## N-Feruloylputrescine

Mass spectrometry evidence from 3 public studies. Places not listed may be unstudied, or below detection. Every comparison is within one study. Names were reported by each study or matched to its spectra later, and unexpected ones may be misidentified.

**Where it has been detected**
• mother bulb (Corydalis yanhusuo) — 1 study
• son bulb (Corydalis yanhusuo) — 1 study
• flag leaf (Oryza sativa) — 1 study
• leaf (Oryza sativa) — 1 study